## Danio rerio plcb3 (1-phosphatidylinositol 4,5-bisphosphate phosphodiesterase)

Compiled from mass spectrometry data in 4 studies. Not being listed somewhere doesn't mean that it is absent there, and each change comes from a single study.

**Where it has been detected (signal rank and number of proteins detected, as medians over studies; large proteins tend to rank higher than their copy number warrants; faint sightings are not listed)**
sperm | #2000 of 4700 (1 study)
atrium | #2200 of 5300 (1 study)
ventricle | #2400 of 5000 (1 study)
PAC2 cells | #3700 of 6400 (1 study)
larval trunk | #4200 of 6800 (1 study)